DDR48 (Stress protein DDR48) in Candida albicans

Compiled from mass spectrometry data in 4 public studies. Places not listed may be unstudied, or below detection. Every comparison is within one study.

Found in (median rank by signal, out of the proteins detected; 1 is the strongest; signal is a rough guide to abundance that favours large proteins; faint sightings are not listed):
bone marrow-derived macrophages (Mus musculus with Candida albicans): rank 1200 of 9300 (1 study)
cultured cells: rank 870 of 3600 (3 studies, 250 to 3000)

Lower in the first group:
Spider medium vs YNB minimal medium — Candida albicans SC5314 cells — 4.3× (n=4)